Palmitoyl-protein thioesterase-dolichyl pyrophosphate phosphatase fusion 1 (pdf1) in Schizosaccharomyces pombe

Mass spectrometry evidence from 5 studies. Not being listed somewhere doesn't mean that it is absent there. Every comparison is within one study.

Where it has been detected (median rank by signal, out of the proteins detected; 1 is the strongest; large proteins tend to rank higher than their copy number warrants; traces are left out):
• cultured cells [rank 1200 of 2400 (3 studies, 1200 to 1500)]

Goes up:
• Schizosaccharomyces pombe whole-cell lysates | phosphate-free medium for 24 h vs before starvation | 1.5x
• culture medium of Schizosaccharomyces pombe cells grown in defined synthetic medium for 12 h | phosphate starvation for 12 h vs phosphate-replete medium | 3.3x (n=3)